Arabidopsis thaliana HDA2 (Histone deacetylase 2)

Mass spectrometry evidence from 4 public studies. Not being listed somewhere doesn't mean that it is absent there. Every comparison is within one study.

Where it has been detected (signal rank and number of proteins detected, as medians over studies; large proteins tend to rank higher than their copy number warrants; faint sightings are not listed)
- seed: no. 2100 of 7800 (1 study)
- root: no. 2900 of 7800 (2 studies, 2200 to 3500)

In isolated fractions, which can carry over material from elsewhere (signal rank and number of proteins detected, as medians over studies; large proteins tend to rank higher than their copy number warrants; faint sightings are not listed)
- seed, polysomes: no. 1300 of 5300 (1 study)
- seed, monosomes: no. 1900 of 6300 (1 study)

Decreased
- seeds of Arabidopsis thaliana accession Col-0 | imbibed (48 h) vs after-ripened seeds, monosomal fraction | 3× (n=3)